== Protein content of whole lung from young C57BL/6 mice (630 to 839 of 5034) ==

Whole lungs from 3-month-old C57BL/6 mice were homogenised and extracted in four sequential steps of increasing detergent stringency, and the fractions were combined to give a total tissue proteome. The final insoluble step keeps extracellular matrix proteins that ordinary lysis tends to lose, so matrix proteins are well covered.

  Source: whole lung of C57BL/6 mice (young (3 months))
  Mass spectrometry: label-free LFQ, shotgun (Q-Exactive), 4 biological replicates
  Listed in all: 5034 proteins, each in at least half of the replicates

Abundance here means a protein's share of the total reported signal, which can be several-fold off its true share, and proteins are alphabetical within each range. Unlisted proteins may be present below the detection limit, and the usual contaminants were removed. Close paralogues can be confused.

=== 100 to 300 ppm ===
Gene,Protein name
Ablim1,Actin-binding LIM protein 1
Acads,"Short-chain specific acyl-CoA dehydrogenase, mitochondrial"
Acot2,"Acyl-coenzyme A thioesterase 2, mitochondrial"
Adh5,Alcohol dehydrogenase class-3
Adk,Adenosine kinase
Ahcy,Adenosylhomocysteinase
Aifm1,"Apoptosis-inducing factor 1, mitochondrial"
Ak1,Adenylate kinase isoenzyme 1
Alcam,CD166 antigen
Aldh3a2,Aldehyde dehydrogenase family 3 member A2
Aldh4a1,"Delta-1-pyrroline-5-carboxylate dehydrogenase, mitochondrial"
Ank3,Ankyrin-3
Anxa7,Annexin A7
Ap1b1,AP-1 complex subunit beta-1
Apoa4,Apolipoprotein A-IV
Arhgap1,Rho GTPase-activating protein 1
Arpc3,Actin-related protein 2/3 complex subunit 3
Atox1,Copper transport protein ATOX1
Atp2b1,Plasma membrane calcium-transporting ATPase 1
Atp5mg,"ATP synthase F(0) complex subunit g, mitochondrial"
Atp5pb,"ATP synthase peripheral stalk subunit b, mitochondrial"
Atp5pf,"ATP synthase peripheral stalk subunit F6, mitochondrial"
Banf1,Barrier-to-autointegration factor
Baz1b,Tyrosine-protein kinase BAZ1B
Bcap31,B-cell receptor-associated protein 31
Bclaf1,Bcl-2-associated transcription factor 1
Cbr1,Carbonyl reductase [NADPH] 1
Cbx1,Chromobox protein homolog 1
Cdc5l,Cell division cycle 5-like protein
Cep128,Centrosomal protein of 128 kDa
Chd4,Chromodomain-helicase-DNA-binding protein 4
Cisd1,CDGSH iron-sulfur domain-containing protein 1
Clic3,Chloride intracellular channel protein 3
Clta,Clathrin light chain A
Cnn2,Calponin-2
Col3a1,Collagen alpha-1(III) chain
Col4a3,Collagen alpha-3(IV) chain
Col4a5,Col4a5 protein
Copa,Coatomer subunit alpha
Cotl1,Coactosin-like protein
Cox6a1,"Cytochrome c oxidase subunit 6A1, mitochondrial"
Crip1,Cysteine-rich protein 1
Cryab,Alpha-crystallin B chain
Ctnna2,Catenin alpha-2
Ctsd,Cathepsin D
Dctn1,Dynactin subunit 1
Ddost,Dolichyl-diphosphooligosaccharide--protein glycosyltransferase 48 kDa subunit
Ddx17,Probable ATP-dependent RNA helicase DDX17
Dek,Protein DEK
Dhx15,ATP-dependent RNA helicase DHX15
Dnajb4,DnaJ homolog subfamily B member 4
Dnm2,Dynamin-2
Dpysl3,Dihydropyrimidinase-like 3
Eef1d,Elongation factor 1-delta
Eef1g,Elongation factor 1-gamma
Eepd1,Endonuclease/exonuclease/phosphatase family domain-containing protein 1
Eif5a/Eif5a2,Eukaryotic translation initiation factor 5A-1
Eno3,Beta-enolase
Epb41,Protein 4.1
Eprs1,Bifunctional glutamate/proline--tRNA ligase
Eps8l2,Epidermal growth factor receptor kinase substrate 8-like protein 2
Erlin2,Erlin-2
Esyt1,Extended synaptotagmin-1
Etfdh,"Electron transfer flavoprotein-ubiquinone oxidoreductase, mitochondrial"
Fabp3,"Fatty acid-binding protein, heart"
Fabp5,Fatty acid-binding protein 5
Fbl,rRNA 2'-O-methyltransferase fibrillarin
Fgf2,Fibroblast growth factor 2
Ganab,Neutral alpha-glucosidase AB
Gdi1,Rab GDP dissociation inhibitor alpha
Gimap4,GTPase IMAP family member 4
Glo1,Lactoylglutathione lyase
Gna11,Guanine nucleotide-binding protein subunit alpha-11
Gnas,Guanine nucleotide-binding protein G(s) subunit alpha isoforms short
Gpx1,Glutathione peroxidase 1
Gstk1,Glutathione S-transferase kappa 1
Gsto1,Glutathione S-transferase omega-1
Gyg1,Glycogenin-1
H2-Q4,"Histocompatibility 2, Q region locus 4"
Hdac1,Histone deacetylase 1
Hdgf,Hepatoma-derived growth factor
Hdlbp,Vigilin
Hint1,Adenosine 5'-monophosphoramidase HINT1
Hk1,Hexokinase-1
Hnrnpa0,Heterogeneous nuclear ribonucleoprotein A0
Hnrnpab,Heterogeneous nuclear ribonucleoprotein A/B
Hnrnpf,Heterogeneous nuclear ribonucleoprotein F
Hnrnph1,Heterogeneous nuclear ribonucleoprotein H
Hnrnpr,Heterogeneous nuclear ribonucleoprotein Q
Hopx,Homeodomain-only protein
Hpcal1,Hippocalcin-like protein 1
Hpx,Hemopexin
Hsd17b10,3-hydroxyacyl-CoA dehydrogenase type-2
Hspa1a/Hspa1b,Heat shock 70 kDa protein 1A
Idh3a,"Isocitrate dehydrogenase [NAD] subunit alpha, mitochondrial"
Idh3b,Isocitrate dehydrogenase
Ighm,Immunoglobulin heavy constant mu
Kank3,KN motif and ankyrin repeat domain-containing protein 3
Kif5b,Kinesin-1 heavy chain
Lbr,Delta(14)-sterol reductase LBR
Ldb3,LIM domain binding 3
Lin7c,Protein lin-7 homolog C
Lrpprc,"Leucine-rich PPR motif-containing protein, mitochondrial"
Lrrfip2,Leucine-rich repeat flightless-interacting protein 2
Ltf,Lactotransferrin
Magi3,"Membrane-associated guanylate kinase, WW and PDZ domain-containing protein 3"
Mapk3,Mitogen-activated protein kinase 3
Mapre1,Microtubule-associated protein RP/EB family member 1
Matr3,Matrin-3
Mcam,Cell surface glycoprotein MUC18
Me1,NADP-dependent malic enzyme
Mmp9,Matrix metalloproteinase-9
Mthfd1,"C-1-tetrahydrofolate synthase, cytoplasmic"
Myh3,Myosin-3
Myh7,Myosin-7
Myo1e,Unconventional myosin-Ie
Nap1l4,Nucleosome assembly protein 1-like 4
Ndufa10,"NADH dehydrogenase [ubiquinone] 1 alpha subcomplex subunit 10, mitochondrial"
Ndufv1,"NADH dehydrogenase [ubiquinone] flavoprotein 1, mitochondrial"
Neb,Nebulin
Nherf1,Na(+)/H(+) exchange regulatory cofactor NHE-RF1
Niban2,Protein Niban 2
Nup93,Nuclear pore complex protein Nup93
Oxct1,"Succinyl-CoA:3-ketoacid coenzyme A transferase 1, mitochondrial"
Pacsin2,Protein kinase C and casein kinase substrate in neurons protein 2
Pals1,Protein PALS1
Parp1,Poly [ADP-ribose] polymerase
Pcbp2,Poly(rC)-binding protein 2
Pcca,"Propionyl-CoA carboxylase alpha chain, mitochondrial"
Pcmt1,Protein-L-isoaspartate(D-aspartate) O-methyltransferase
Pdlim5,PDZ and LIM domain protein 5
Pf4,Platelet factor 4
Pgam1,Phosphoglycerate mutase 1
Pgm1,Phosphoglucomutase-1
Pgrmc1,Membrane-associated progesterone receptor component 1
Phb1,Prohibitin 1
Picalm,Phosphatidylinositol-binding clathrin assembly protein
Pon3,Serum paraoxonase/lactonase 3
Prdx4,Peroxiredoxin-4
Psma5,Proteasome subunit alpha type-5
Psma7,Proteasome subunit alpha type-7
Psmd11,26S proteasome non-ATPase regulatory subunit 11
Psme2,Proteasome activator complex subunit 2
Pygb,"Glycogen phosphorylase, brain form"
Rab14,Ras-related protein Rab-14
Rab5c,Ras-related protein Rab-5C
Rab6a,Ras-related protein Rab-6A
Ralb,Ras-related protein Ral-B
Ranbp2,E3 SUMO-protein ligase RanBP2
Rasip1,Ras-interacting protein 1
Rhog,Rho-related GTP-binding protein RhoG
Rnh1,Ribonuclease inhibitor
Rpl10/Rpl10l,Large ribosomal subunit protein uL16
Rpl24,Large ribosomal subunit protein eL24
Rpl27a,Large ribosomal subunit protein uL15
Rpl31,Large ribosomal subunit protein eL31
Rpl35,Large ribosomal subunit protein uL29
Rpl9,Large ribosomal subunit protein uL6
Rplp1,Large ribosomal subunit protein P1
Rps13,Small ribosomal subunit protein uS15
Rps14,Small ribosomal subunit protein uS11
Rps15a,Small ribosomal subunit protein uS8
Rps23,Small ribosomal subunit protein uS12
Rps5,Small ribosomal subunit protein uS7
Rtcb,RNA-splicing ligase RtcB homolog
Ruvbl1,RuvB-like 1
S100a13,Protein S100-A13
Scel,Sciellin
Sdhb,"Succinate dehydrogenase [ubiquinone] iron-sulfur subunit, mitochondrial"
Septin9,Septin-9
Serpinb1a,Leukocyte elastase inhibitor A
Serpinb6b,NK13
Serpinb9,Leukocyte elastase inhibitor
Sftpb,Pulmonary surfactant-associated protein B
Sh3bgrl3,SH3 domain-binding glutamic acid-rich-like protein 3
Shank3,SH3 and multiple ankyrin repeat domains protein 3
Smarcc2,SWI/SNF complex subunit SMARCC2
Smu1,WD40 repeat-containing protein SMU1
Snrpd3,Small nuclear ribonucleoprotein Sm D3
Sntb1,Beta-1-syntrophin
Sntb2,Beta-2-syntrophin
Snx2,Sorting nexin-2
Snx9,Sorting nexin-9
Sqor,"Sulfide:quinone oxidoreductase, mitochondrial"
Srsf3,Serine/arginine-rich splicing factor 3
Ssb,Lupus La protein homolog
Ssrp1,FACT complex subunit SSRP1
Sub1,Activated RNA polymerase II transcriptional coactivator p15
Suclg1,"Succinate--CoA ligase [ADP/GDP-forming] subunit alpha, mitochondrial"
Suclg2,"Succinate--CoA ligase [GDP-forming] subunit beta, mitochondrial"
Sun2,SUN domain-containing protein 2
Synm,Synemin
Tardbp,TAR DNA-binding protein 43
Tfam,"Transcription factor A, mitochondrial"
Tmed10,Transmembrane emp24 domain-containing protein 10
Tnnc2,"Troponin C, skeletal muscle"
Tns2,Tensin-2
Tor1aip1,Torsin-1A-interacting protein 1
Tubb2a,Tubulin beta-2A chain
Twf1,Twinfilin-1
Txndc5,Thioredoxin domain-containing protein 5
U2af2,Splicing factor U2AF 65 kDa subunit
Uqcrb,Cytochrome b-c1 complex subunit 7
Vapa,Vesicle-associated membrane protein-associated protein A
Vapb,Vesicle-associated membrane protein-associated protein B
Vps35,Vacuolar protein sorting-associated protein 35
Vtn,Vitronectin
Vwa5a,von Willebrand factor A domain-containing protein 5A
Yes1,Tyrosine-protein kinase Yes
Zyx,Zyxin